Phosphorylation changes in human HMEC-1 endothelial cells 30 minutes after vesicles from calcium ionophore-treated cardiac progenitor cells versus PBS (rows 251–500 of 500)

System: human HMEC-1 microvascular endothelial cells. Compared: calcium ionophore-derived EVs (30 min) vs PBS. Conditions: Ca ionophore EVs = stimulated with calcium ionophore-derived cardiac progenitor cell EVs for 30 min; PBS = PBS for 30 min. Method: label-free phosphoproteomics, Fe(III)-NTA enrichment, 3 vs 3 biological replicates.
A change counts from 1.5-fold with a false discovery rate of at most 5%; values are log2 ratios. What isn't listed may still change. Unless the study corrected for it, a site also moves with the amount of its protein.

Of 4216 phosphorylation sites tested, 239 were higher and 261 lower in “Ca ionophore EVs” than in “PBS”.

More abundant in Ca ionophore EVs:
- NHERF1 S290 – Na(+)/H(+) exchange regulatory cofactor NHE-RF1 [O14745] — +0.8, 3/3 agree, q=0.02
- DDX51 S83 – ATP-dependent RNA helicase DDX51 [Q8N8A6] — +0.8, 3/3 agree, q=0.01
- MAP1B S1915 – Microtubule-associated protein 1B [P46821] — +0.8, 3/3 agree, q=0.009
- GNG8 S2 – Guanine nucleotide-binding protein G(I)/G(S)/G(O) subunit gamma-8 [Q9UK08] — +0.8, 3/3 agree, q=0.01
- SRRM2 S2692 – Serine/arginine repetitive matrix protein 2 [Q9UQ35] — +0.8, 3/3 agree, q=0.02
- NDRG1 T328 – Protein NDRG1 [Q92597] — +0.8, 3/3 agree, q=0.004
- EP300 S1038 – Histone acetyltransferase p300 [Q09472] — +0.8, 3/3 agree, q=0.02
- CHAF1A S141 – Chromatin assembly factor 1 subunit A [Q13111] — +0.8, 3/3 agree, q=0.008
- CHD3 S713 – Chromodomain-helicase-DNA-binding protein 3 [Q12873] — +0.8, 2/2 agree, q=0.03
- IRS1 S3 – Insulin receptor substrate 1 [P35568] — +0.8, 3/3 agree, q=0.01
- SART1 S448 – U4/U6.U5 tri-snRNP-associated protein 1 [O43290] — +0.8, 3/3 agree, q=0.02
- EMSY S209 – BRCA2-interacting transcriptional repressor EMSY [Q7Z589] — +0.8, 3/3 agree, q=0.02
- SCYL2 S677 – SCY1-like protein 2 [Q6P3W7] — +0.8, 3/3 agree, q=0.007
- CAD S1859 – Multifunctional protein CAD [P27708] — +0.8, 3/3 agree, q=0.0008
- PFKP S386 – ATP-dependent 6-phosphofructokinase, platelet type [Q01813] — +0.8, 3/3 agree, q=0.005
- USO1 S942 – General vesicular transport factor p115 [O60763] — +0.7, 3/3 agree, q=0.002
- DDX21 S89 – Nucleolar RNA helicase 2 [Q9NR30] — +0.7, 3/3 agree, q=0.004
- MKI67 S2828 – Proliferation marker protein Ki-67 [P46013] — +0.7, 3/3 agree, q=0.008
- AKAP12 S629 – A-kinase anchor protein 12 [Q02952] — +0.7, 3/3 agree, q=0.008
- NDRG1 S362 – Protein NDRG1 [Q92597] — +0.7, 3/3 agree, q=0.01
- NUMA1 S1757 – Nuclear mitotic apparatus protein 1 [Q14980] — +0.7, 2/2 agree, q=0.009
- ATAD2 T1152 – ATPase family AAA domain-containing protein 2 [Q6PL18] — +0.7, 3/3 agree, q=0.02
- PRPF38B S318 and/or S320 – Pre-mRNA-splicing factor 38B [Q5VTL8] — +0.7, 2/2 agree, q=0.03
- ZFC3H1 S352 – Zinc finger C3H1 domain-containing protein [O60293] — +0.7, 3/3 agree, q=0.04
- HTATSF1 S453 – 17S U2 SnRNP complex component HTATSF1 [O43719] — +0.7, 3/3 agree, q=0.05
- PI4K2A S462 – Phosphatidylinositol 4-kinase type 2-alpha [Q9BTU6] — +0.7, 3/3 agree, q=0.006
- TP53BP1 S1673 – TP53-binding protein 1 [Q12888] — +0.7, 3/3 agree, q=0.05
- MYH9 S1943 – Myosin-9 [P35579] — +0.7, 3/3 agree, q=0.004
- TOR4A S97 – Torsin-4A [Q9NXH8] — +0.7, 3/3 agree, q=0.01
- KLC2 S445 – Kinesin light chain 2 [Q9H0B6] — +0.7, 3/3 agree, q=0.02
- NCL S206 – Nucleolin [P19338] — +0.7, 3/3 agree, q=0.02
- ARHGEF10 S379 – Rho guanine nucleotide exchange factor 10 [O15013] — +0.7, 3/3 agree, q=0.02
- LRRC8A S217 – Volume-regulated anion channel subunit LRRC8A [Q8IWT6] — +0.7, 3/3 agree, q=0.009
- PIK3C2A S259 – Phosphatidylinositol 4-phosphate 3-kinase C2 domain-containing subunit alpha [O00443] — +0.7, 3/3 agree, q=0.02
- HMGA1 S9 – High mobility group protein HMG-I/HMG-Y [P17096] — +0.7, 3/3 agree, q=0.009
- HTATSF1 S579 – 17S U2 SnRNP complex component HTATSF1 [O43719] — +0.7, 3/3 agree, q=0.006
- IFI16 S106 – Gamma-interferon-inducible protein 16 [Q16666] — +0.7, 3/3 agree, q=0.01
- TRA2A S2 – Transformer-2 protein homolog alpha [Q13595] — +0.7, 3/3 agree, q=0.04
- LARP1 T526 – La-related protein 1 [Q6PKG0] — +0.7, 3/3 agree, q=0.006
- BCLAF1 S285 – Bcl-2-associated transcription factor 1 [Q9NYF8] — +0.7, 3/3 agree, q=0.02
- RIF1 S2348 – Telomere-associated protein RIF1 [Q5UIP0] — +0.7, 3/3 agree, q=0.02
- ADAM17 S791 – Disintegrin and metalloproteinase domain-containing protein 17 [P78536] — +0.7, 3/3 agree, q=0.01
- KIF15 S646 – Kinesin-like protein KIF15 [Q9NS87] — +0.7, 2/2 agree, q=0.03
- MYH10 S1952 – Myosin-10 [P35580] — +0.7, 3/3 agree, q=0.02
- HDGFL2 S490 – Hepatoma-derived growth factor-related protein 2 [Q7Z4V5] — +0.7, 3/3 agree, q=0.01
- FLNA S2152 – Filamin-A [P21333] — +0.7, 3/3 agree, q=0.003
- PSMD2 S16 – 26S proteasome non-ATPase regulatory subunit 2 [Q13200] — +0.7, 3/3 agree, q=0.003
- CCDC88A S1417 – Girdin [Q3V6T2] — +0.7, 2/2 agree, q=0.03
- RRP1B S732 – Ribosomal RNA processing protein 1 homolog B [Q14684] — +0.7, 3/3 agree, q=0.02
- AKAP12 S483 – A-kinase anchor protein 12 [Q02952] — +0.7, 3/3 agree, q=0.02
- NUP214 S433 and/or T437 – Nuclear pore complex protein Nup214 [P35658] — +0.7, 3/3 agree, q=0.004
- SRSF1 S199 – Serine/arginine-rich splicing factor 1 [Q07955] — +0.7, 3/3 agree, q=0.01
- PCM1 S1765 and/or S1768 – Pericentriolar material 1 protein [Q15154] — +0.7, 3/3 agree, q=0.02
- RPS6KB1 S427 – Ribosomal protein S6 kinase beta-1 [P23443] — +0.7, 3/3 agree, q=0.007
- ARK2N S145 – Protein ARK2N [Q96B23] — +0.7, 3/3 agree, q=0.03
- CCDC9 S80 – Coiled-coil domain-containing protein 9 [Q9Y3X0] — +0.7, 3/3 agree, q=0.02
- HSP90AA1 S231 – Heat shock protein HSP 90-alpha [P07900] — +0.7, 3/3 agree, q=0.02
- CCDC86 S91 – Coiled-coil domain-containing protein 86 [Q9H6F5] — +0.7, 3/3 agree, q=0.004
- HNRNPD S83 – Heterogeneous nuclear ribonucleoprotein D0 [Q14103] — +0.7, 2/2 agree, q=0.03
- NSD2 T544 – Histone-lysine N-methyltransferase NSD2 [O96028] — +0.7, 3/3 agree, q=0.04
- AADACL4 S286 – Arylacetamide deacetylase-like 4 [Q5VUY2] — +0.7, 3/3 agree, q=0.01
- SPTBN1 S2138 – Spectrin beta chain, non-erythrocytic 1 [Q01082] — +0.7, 3/3 agree, q=0.004
- MARCKSL1 S104 – MARCKS-related protein [P49006] — +0.7, 3/3 agree, q=0.005
- MAP1B S992 – Microtubule-associated protein 1B [P46821] — +0.7, 3/3 agree, q=0.01
- ASPM S425 – Abnormal spindle-like microcephaly-associated protein [Q8IZT6] — +0.7, 3/3 agree, q=0.04
- LAS1L S560 – Ribosomal biogenesis protein LAS1L [Q9Y4W2] — +0.7, 3/3 agree, q=0.04
- FHOD1 S523 – FH1/FH2 domain-containing protein 1 [Q9Y613] — +0.7, 3/3 agree, q=0.01
- CEP170 S838 – Centrosomal protein of 170 kDa [Q5SW79] — +0.7, 3/3 agree, q=0.01
- EXOSC9 S306 – Exosome complex component RRP45 [Q06265] — +0.7, 3/3 agree, q=0.03
- RRP1B S513 – Ribosomal RNA processing protein 1 homolog B [Q14684] — +0.7, 3/3 agree, q=0.02
- CDK16 S110 – Cyclin-dependent kinase 16 [Q00536] — +0.7, 3/3 agree, q=0.05
- BOD1L1 S3019 – Biorientation of chromosomes in cell division protein 1-like 1 [Q8NFC6] — +0.7, 3/3 agree, q=0.009
- PDS5A S1305 – Sister chromatid cohesion protein PDS5 homolog A [Q29RF7] — +0.7, 3/3 agree, q=0.02
- AKAP10 S187 – A-kinase anchor protein 10, mitochondrial [O43572] — +0.7, 3/3 agree, q=0.01
- TP53BP1 S265 – TP53-binding protein 1 [Q12888] — +0.6, 3/3 agree, q=0.02
- RERE S594 – Arginine-glutamic acid dipeptide repeats protein [Q9P2R6] — +0.6, 3/3 agree, q=0.002
- CTPS1 S575 – CTP synthase 1 [P17812] — +0.6, 3/3 agree, q=0.006
- SRRM1 S463 – Serine/arginine repetitive matrix protein 1 [Q8IYB3] — +0.6, 3/3 agree, q=0.02
- EHBP1 S1058 – EH domain-binding protein 1 [Q8NDI1] — +0.6, 3/3 agree, q=0.02
- MAP4K5 S335 – Mitogen-activated protein kinase kinase kinase kinase 5 [Q9Y4K4] — +0.6, 3/3 agree, q=0.01
- HDAC1 S421 – Histone deacetylase 1 [Q13547] — +0.6, 3/3 agree, q=0.05
- SLC9A1 S703 – Sodium/hydrogen exchanger 1 [P19634] — +0.6, 3/3 agree, q=0.03
- UBR4 S362 – E3 ubiquitin-protein ligase UBR4 [Q5T4S7] — +0.6, 3/3 agree, q=0.02
- WDR44 S262 – WD repeat-containing protein 44 [Q5JSH3] — +0.6, 3/3 agree, q=0.008
- TP53BP1 S1678 – TP53-binding protein 1 [Q12888] — +0.6, 3/3 agree, q=0.008
- AMOTL2 S759 – Angiomotin-like protein 2 [Q9Y2J4] — +0.6, 3/3 agree, q=0.04
- FLNC S2233 – Filamin-C [Q14315] — +0.6, 3/3 agree, q=0.02
- DHX16 S103 and/or S106 – Pre-mRNA-splicing factor ATP-dependent RNA helicase DHX16 [O60231] — +0.6, 3/3 agree, q=0.04
- BMS1 S552 – Ribosome biogenesis protein BMS1 homolog [Q14692] — +0.6, 3/3 agree, q=0.01
- ARHGEF2 S960 – Rho guanine nucleotide exchange factor 2 [Q92974] — +0.6, 3/3 agree, q=0.04
- AHNAK T3366 – Neuroblast differentiation-associated protein AHNAK [Q09666] — +0.6, 3/3 agree, q=0.03
- SENP3 S169 – Sentrin-specific protease 3 [Q9H4L4] — +0.6, 3/3 agree, q=0.007
- SYAP1 T248 – Synapse-associated protein 1 [Q96A49] — +0.6, 3/3 agree, q=0.01
- PRRC2A S808 – Protein PRRC2A [P48634] — +0.6, 3/3 agree, q=0.02
- NAA10 S182 – N-alpha-acetyltransferase 10 [P41227] — +0.6, 3/3 agree, q=0.03
- PLEC S4389 – Plectin [Q15149] — +0.6, 3/3 agree, q=0.004
- NRDC S94 – Nardilysin [O43847] — +0.6, 3/3 agree, q=0.003
- PXN S106 – Paxillin [P49023] — +0.6, 3/3 agree, q=0.02
- TNS3 S1149 – Tensin-3 [Q68CZ2] — +0.6, 3/3 agree, q=0.004
- RPS6 S236 – Small ribosomal subunit protein eS6 [P62753] — +0.6, 3/3 agree, q=0.004
- EPB41L2 S715 – Band 4.1-like protein 2 [O43491] — +0.6, 3/3 agree, q=0.003
- ARK2N S69 – Protein ARK2N [Q96B23] — +0.6, 3/3 agree, q=0.02
- DAB2 S401 – Disabled homolog 2 [P98082] — +0.6, 3/3 agree, q=0.02
- GJA1 S255 – Gap junction alpha-1 protein [P17302] — +0.6, 3/3 agree, q=0.03
- OXR1 S201 – Oxidation resistance protein 1 [Q8N573] — +0.6, 3/3 agree, q=0.04
- AKAP12 S1331 – A-kinase anchor protein 12 [Q02952] — +0.6, 3/3 agree, q=0.004
- PEA15 S116 – Astrocytic phosphoprotein PEA-15 [Q15121] — +0.6, 2/2 agree, q=0.04
- MAP1B S614 – Microtubule-associated protein 1B [P46821] — +0.6, 3/3 agree, q=0.03
- NIFK T223 – MKI67 FHA domain-interacting nucleolar phosphoprotein [Q9BYG3] — +0.6, 3/3 agree, q=0.03
- HTATSF1 S616 and/or S624 – 17S U2 SnRNP complex component HTATSF1 [O43719] — +0.6, 3/3 agree, q=0.04
- ZC3H13 S209 – Zinc finger CCCH domain-containing protein 13 [Q5T200] — +0.6, 2/2 agree, q=0.02
- CCDC86 S66 – Coiled-coil domain-containing protein 86 [Q9H6F5] — +0.6, 3/3 agree, q=0.03
- CCDC86 T65 and/or S69 – Coiled-coil domain-containing protein 86 [Q9H6F5] — +0.6, 3/3 agree, q=0.03
- ZC3H14 S515 – Zinc finger CCCH domain-containing protein 14 [Q6PJT7] — +0.6, 3/3 agree, q=0.03

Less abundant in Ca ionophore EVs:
- TSC22D4 S165 – TSC22 domain family protein 4 [Q9Y3Q8] — -0.9, 2/2 agree, q=0.04
- FGD1 S48 – FYVE, RhoGEF and PH domain-containing protein 1 [P98174] — -0.9, 3/3 agree, q=0.01
- BCLAF1 T840 – Bcl-2-associated transcription factor 1 [Q9NYF8] — -0.9, 2/2 agree, q=0.009
- APPL1 S401 – DCC-interacting protein 13-alpha [Q9UKG1] — -0.9, 3/3 agree, q=0.002
- LMO7 S960 – LIM domain only protein 7 [Q8WWI1] — -0.9, 3/3 agree, q=0.03
- LUC7L S363 – Putative RNA-binding protein Luc7-like 1 [Q9NQ29] — -0.9, 3/3 agree, q=0.008
- CAV1 S2 – Caveolin-1 [Q03135] — -0.9, 2/2 agree, q=0.02
- PRRC2C T2673 – Protein PRRC2C [Q9Y520] — -0.9, 3/3 agree, q=0.04
- BCLAF1 S385 – Bcl-2-associated transcription factor 1 [Q9NYF8] — -0.9, 3/3 agree, q=0.02
- VIRMA S173 – Protein virilizer homolog [Q69YN4] — -0.9, 2/2 agree, q=0.03
- NEXN S243 – Nexilin [Q0ZGT2] — -0.9, 2/2 agree, q=0.02
- MAP7D1 S399 – MAP7 domain-containing protein 1 [Q3KQU3] — -0.9, 3/3 agree, q=0.01
- VIM S42 – Vimentin [P08670] — -0.9, 3/3 agree, q=0.02
- PPP1R35 S52 – Protein phosphatase 1 regulatory subunit 35 [Q8TAP8] — -0.9, 3/3 agree, q=0.004
- NCL S67 – Nucleolin [P19338] — -0.9, 3/3 agree, q=0.002
- PPP1R13L S84 – RelA-associated inhibitor [Q8WUF5] — -0.9, 2/2 agree, q=0.02
- KLC2 S589 – Kinesin light chain 2 [Q9H0B6] — -0.9, 3/3 agree, q=0.03
- SAMHD1 S33 – Deoxynucleoside triphosphate triphosphohydrolase SAMHD1 [Q9Y3Z3] — -0.9, 3/3 agree, q=0.004
- PCBP2 S189 – Poly(rC)-binding protein 2 [Q15366] — -0.9, 2/2 agree, q=0.005
- SIPA1L1 S1528 – Signal-induced proliferation-associated 1-like protein 1 [O43166] — -0.9, 3/3 agree, q=0.006
- CYBRD1 S284 – Plasma membrane ascorbate-dependent reductase CYBRD1 [Q53TN4] — -0.9, 2/2 agree, q=0.009
- HCLS1 S275 – Hematopoietic lineage cell-specific protein [P14317] — -0.9, 3/3 agree, q=0.05
- NUP93 S767 – Nuclear pore complex protein Nup93 [Q8N1F7] — -0.9, 2/2 agree, q=0.03
- TPD52L2 T173 – Tumor protein D54 [O43399] — -0.9, 2/2 agree, q=0.02
- BIN1 S331 – Myc box-dependent-interacting protein 1 [O00499] — -0.9, 3/3 agree, q=0.007
- PROSER2 S312 – Proline and serine-rich protein 2 [Q86WR7] — -0.9, 2/2 agree, q=0.01
- SERBP1 S330 – SERPINE1 mRNA-binding protein 1 [Q8NC51] — -0.9, 3/3 agree, q=0.0007
- CLASP2 S1029 – CLIP-associating protein 2 [O75122] — -0.9, 3/3 agree, q=0.04
- DDX41 S66 – Probable ATP-dependent RNA helicase DDX41 [Q9UJV9] — -0.8, 2/2 agree, q=0.01
- MSANTD2 S13 – Myb/SANT-like DNA-binding domain-containing protein 2 [Q6P1R3] — -0.8, 3/3 agree, q=0.01
- ARHGAP29 S930 – Rho GTPase-activating protein 29 [Q52LW3] — -0.8, 3/3 agree, q=0.0007
- PLK1 T210 – Serine/threonine-protein kinase PLK1 [P53350] — -0.8, 2/2 agree, q=0.02
- SPTBN1 T2328 – Spectrin beta chain, non-erythrocytic 1 [Q01082] — -0.8, 3/3 agree, q=0.01
- DAG1 T790 – Dystroglycan 1 [Q14118] — -0.8, 3/3 agree, q=0.01
- THRAP3 S575 – Thyroid hormone receptor-associated protein 3 [Q9Y2W1] — -0.8, 3/3 agree, q=0.01
- VIM S55 – Vimentin [P08670] — -0.8, 2/2 agree, q=0.04
- SNRPC S17 – U1 small nuclear ribonucleoprotein C [P09234] — -0.8, 3/3 agree, q=0.02
- HAUS6 T584 – HAUS augmin-like complex subunit 6 [Q7Z4H7] — -0.8, 3/3 agree, q=0.02
- LSM14A S192 – Protein LSM14 homolog A [Q8ND56] — -0.8, 2/2 agree, q=0.04
- ATXN2L S559 – Ataxin-2-like protein [Q8WWM7] — -0.8, 3/3 agree, q=0.003
- NAF1 S315 – H/ACA ribonucleoprotein complex non-core subunit NAF1 [Q96HR8] — -0.8, 3/3 agree, q=0.003
- OSBPL11 S189 – Oxysterol-binding protein-related protein 11 [Q9BXB4] — -0.8, 3/3 agree, q=0.01
- ARHGEF2 S151 – Rho guanine nucleotide exchange factor 2 [Q92974] — -0.8, 3/3 agree, q=0.01
- CRTC3 S62 – CREB-regulated transcription coactivator 3 [Q6UUV7] — -0.8, 3/3 agree, q=0.003
- SLC9A1 S693 – Sodium/hydrogen exchanger 1 [P19634] — -0.8, 3/3 agree, q=0.02
- SERBP1 S234 – SERPINE1 mRNA-binding protein 1 [Q8NC51] — -0.8, 3/3 agree, q=0.001
- ARHGEF2 S163 – Rho guanine nucleotide exchange factor 2 [Q92974] — -0.8, 3/3 agree, q=0.05
- USP1 S67 – Ubiquitin carboxyl-terminal hydrolase 1 [O94782] — -0.8, 3/3 agree, q=0.01
- SASH1 S90 – SAM and SH3 domain-containing protein 1 [O94885] — -0.8, 3/3 agree, q=0.009
- USP39 S82 – Ubiquitin carboxyl-terminal hydrolase 39 [Q53GS9] — -0.8, 3/3 agree, q=0.001
- TOM1L1 S323 – TOM1-like protein 1 [O75674] — -0.8, 3/3 agree, q=0.004
- SCRIB S1348 – Protein scribble homolog [Q14160] — -0.8, 3/3 agree, q=0.01
- BACC1 S110 – BPTF-associated chromatin complex component 1 [Q8IXM2] — -0.8, 3/3 agree, q=0.02
- WRAP53 S26 and/or S30 – Telomerase Cajal body protein 1 [Q9BUR4] — -0.8, 3/3 agree, q=0.01
- EPB41L2 S87 – Band 4.1-like protein 2 [O43491] — -0.8, 3/3 agree, q=0.005
- ABL1 S569 – Tyrosine-protein kinase ABL1 [P00519] — -0.8, 3/3 agree, q=0.03
- NELFA S363 – Negative elongation factor A [Q9H3P2] — -0.8, 3/3 agree, q=0.01
- DCBLD1 S513 – Discoidin, CUB and LCCL domain-containing protein 1 [Q8N8Z6] — -0.8, 3/3 agree, q=0.05
- MEPCE S217 – 7SK snRNA methylphosphate capping enzyme [Q7L2J0] — -0.8, 3/3 agree, q=0.008
- TRA2A T202 – Transformer-2 protein homolog alpha [Q13595] — -0.8, 3/3 agree, q=0.006
- PSIP1 S106 – PC4 and SFRS1-interacting protein [O75475] — -0.8, 2/2 agree, q=0.006
- SPIRE1 S523 – Protein spire homolog 1 [Q08AE8] — -0.8, 2/2 agree, q=0.05
- PEAK1 S1217 – Inactive tyrosine-protein kinase PEAK1 [Q9H792] — -0.8, 3/3 agree, q=0.005
- ZFYVE19 S463 – Abscission/NoCut checkpoint regulator [Q96K21] — -0.8, 3/3 agree, q=0.006
- RBM15 S670 and/or S674 – RNA-binding protein 15 [Q96T37] — -0.8, 3/3 agree, q=0.003
- CWF19L2 S479 – CWF19-like protein 2 [Q2TBE0] — -0.8, 3/3 agree, q=0.004
- EXOC2 S432 – Exocyst complex component 2 [Q96KP1] — -0.8, 3/3 agree, q=0.02
- AMPD2 S46 – AMP deaminase 2 [Q01433] — -0.8, 3/3 agree, q=0.02
- PTK2 Y397 – Focal adhesion kinase 1 [Q05397] — -0.7, 2/2 agree, q=0.05
- SAC3D1 S402 – SAC3 domain-containing protein 1 [A6NKF1] — -0.7, 3/3 agree, q=0.01
- RANBP3 S108 – Ran-binding protein 3 [Q9H6Z4] — -0.7, 3/3 agree, q=0.02
- PKN2 S360 – Serine/threonine-protein kinase N2 [Q16513] — -0.7, 3/3 agree, q=0.02
- PRP4K S354 and/or S356 – Serine/threonine-protein kinase PRP4 homolog [Q13523] — -0.7, 3/3 agree, q=0.007
- PHLDB2 T898 – Pleckstrin homology-like domain family B member 2 [Q86SQ0] — -0.7, 3/3 agree, q=0.05
- ALKBH5 S64 and/or S69 – RNA demethylase ALKBH5 [Q6P6C2] — -0.7, 3/3 agree, q=0.03
- ZMYND8 S490 – MYND-type zinc finger-containing chromatin reader ZMYND8 [Q9ULU4] — -0.7, 2/2 agree, q=0.01
- MXRA7 S128 – Matrix-remodeling-associated protein 7 [P84157] — -0.7, 3/3 agree, q=0.02
- CTTNBP2NL S523 – CTTNBP2 N-terminal-like protein [Q9P2B4] — -0.7, 2/2 agree, q=0.03
- OSBPL8 S68 – Oxysterol-binding protein-related protein 8 [Q9BZF1] — -0.7, 3/3 agree, q=0.02
- RSF1 S1282 – Remodeling and spacing factor 1 [Q96T23] — -0.7, 2/2 agree, q=0.02
- EPB41L3 S420 – Band 4.1-like protein 3 [Q9Y2J2] — -0.7, 3/3 agree, q=0.007
- VIM S430 – Vimentin [P08670] — -0.7, 3/3 agree, q=0.01
- SEPTIN9 S85 – Septin-9 [Q9UHD8] — -0.7, 3/3 agree, q=0.01
- TBC1D10A S407 – TBC1 domain family member 10A [Q9BXI6] — -0.7, 3/3 agree, q=0.02
- POLR3E S503 – DNA-directed RNA polymerase III subunit RPC5 [Q9NVU0] — -0.7, 2/2 agree, q=0.05
- RALBP1 S48 and/or S62 – RalA-binding protein 1 [Q15311] — -0.7, 2/2 agree, q=0.03
- GPATCH8 S1014 – G patch domain-containing protein 8 [Q9UKJ3] — -0.7, 3/3 agree, q=0.03
- TJP1 S617 – Tight junction protein 1 [Q07157] — -0.7, 3/3 agree, q=0.02
- ARHGEF11 S614 – Rho guanine nucleotide exchange factor 11 [O15085] — -0.7, 2/2 agree, q=0.02
- PEAK1 S648 – Inactive tyrosine-protein kinase PEAK1 [Q9H792] — -0.7, 3/3 agree, q=0.04
- PGK1 S203 – Phosphoglycerate kinase 1 [P00558] — -0.7, 3/3 agree, q=0.05
- CBX5 S14 – Chromobox protein homolog 5 [P45973] — -0.7, 3/3 agree, q=0.01
- KHSRP S480 – Far upstream element-binding protein 2 [Q92945] — -0.7, 3/3 agree, q=0.02
- FLCN S302 – Folliculin [Q8NFG4] — -0.7, 3/3 agree, q=0.02
- DNAJC1 S430 – DnaJ homolog subfamily C member 1 [Q96KC8] — -0.7, 3/3 agree, q=0.03
- ATXN2 S624 – Ataxin-2 [Q99700] — -0.7, 3/3 agree, q=0.01
- ARHGAP29 S499 – Rho GTPase-activating protein 29 [Q52LW3] — -0.7, 3/3 agree, q=0.03
- LIMA1 S609 – LIM domain and actin-binding protein 1 [Q9UHB6] — -0.7, 3/3 agree, q=0.02
- KSR1 S569 – Kinase suppressor of Ras 1 [Q8IVT5] — -0.7, 3/3 agree, q=0.01
- PTPN14 S642 – Tyrosine-protein phosphatase non-receptor type 14 [Q15678] — -0.7, 3/3 agree, q=0.01
- AMOTL1 S906 – Angiomotin-like protein 1 [Q8IY63] — -0.7, 3/3 agree, q=0.04
- ATL2 S24 – Atlastin-2 [Q8NHH9] — -0.6, 2/2 agree, q=0.04
- SYNPO S525 – Synaptopodin [Q8N3V7] — -0.6, 3/3 agree, q=0.009
- SASH1 S407 – SAM and SH3 domain-containing protein 1 [O94885] — -0.6, 3/3 agree, q=0.02
- DCTN2 T198 – Dynactin subunit 2 [Q13561] — -0.6, 3/3 agree, q=0.007
- CLINT1 S299 – Clathrin interactor 1 [Q14677] — -0.6, 3/3 agree, q=0.002
- HDAC2 S394 – Histone deacetylase 2 [Q92769] — -0.6, 3/3 agree, q=0.005
- NAV1 S312 – Neuron navigator 1 [Q8NEY1] — -0.6, 3/3 agree, q=0.05
- SUN2 S38 – SUN domain-containing protein 2 [Q9UH99] — -0.6, 3/3 agree, q=0.03
- IBTK S1045 – Inhibitor of Bruton tyrosine kinase [Q9P2D0] — -0.6, 3/3 agree, q=0.04
- RSBN1L S6 – Lysine-specific demethylase RSBN1L [Q6PCB5] — -0.6, 3/3 agree, q=0.02
- MAP7D1 S113 – MAP7 domain-containing protein 1 [Q3KQU3] — -0.6, 3/3 agree, q=0.04
- PTPN14 S486 – Tyrosine-protein phosphatase non-receptor type 14 [Q15678] — -0.6, 3/3 agree, q=0.004
- MCM3AP S557 – Germinal-center associated nuclear protein [O60318] — -0.6, 2/2 agree, q=0.04
- EIF4G3 S1156 – Eukaryotic translation initiation factor 4 gamma 3 [O43432] — -0.6, 3/3 agree, q=0.004
- SRRM2 S2449 – Serine/arginine repetitive matrix protein 2 [Q9UQ35] — -0.6, 3/3 agree, q=0.03
- RALGPS2 S343 – Ras-specific guanine nucleotide-releasing factor RalGPS2 [Q86X27] — -0.6, 3/3 agree, q=0.01
- RASIP1 S90 – Ras-interacting protein 1 [Q5U651] — -0.6, 2/2 agree, q=0.03
- RTN4 S15 – Reticulon-4 [Q9NQC3] — -0.6, 3/3 agree, q=0.02
- NES S680 – Nestin [P48681] — -0.6, 3/3 agree, q=0.04
- NOPCHAP1 S178 – NOP protein chaperone 1 [Q8N5I9] — -0.6, 3/3 agree, q=0.02
- AFAP1 S264 – Actin filament-associated protein 1 [Q8N556] — -0.6, 2/2 agree, q=0.03
- SNTB2 S95 and/or S110 – Beta-2-syntrophin [Q13425] — -0.6, 3/3 agree, q=0.004
- LARP1 S143 – La-related protein 1 [Q6PKG0] — -0.6, 2/2 agree, q=0.04
- BCLAF1 S496 – Bcl-2-associated transcription factor 1 [Q9NYF8] — -0.6, 3/3 agree, q=0.02
- KRT18 S34 – Keratin, type I cytoskeletal 18 [P05783] — -0.6, 2/2 agree, q=0.04
- DST S2215 – Dystonin [Q03001] — -0.6, 3/3 agree, q=0.008
- GPATCH8 S653 – G patch domain-containing protein 8 [Q9UKJ3] — -0.6, 2/2 agree, q=0.04
- MICALL1 S640 and/or S644 – MICAL-like protein 1 [Q8N3F8] — -0.6, 2/2 agree, q=0.02
- Q6ZSR9 S93 – Uncharacterized protein FLJ45252 — -0.6, 3/3 agree, q=0.005
- AHNAK S5739 – Neuroblast differentiation-associated protein AHNAK [Q09666] — -0.6, 3/3 agree, q=0.004
- CDCA5 S21 – Sororin [Q96FF9] — -0.6, 2/2 agree, q=0.02
- ARHGAP12 S592 – Rho GTPase-activating protein 12 [Q8IWW6] — -0.6, 3/3 agree, q=0.01
- RALBP1 S29 – RalA-binding protein 1 [Q15311] — -0.6, 2/2 agree, q=0.02
- EIF4G1 S1147 – Eukaryotic translation initiation factor 4 gamma 1 [Q04637] — -0.6, 3/3 agree, q=0.01
- ARFIP1 S5 – Arfaptin-1 [P53367] — -0.6, 3/3 agree, q=0.007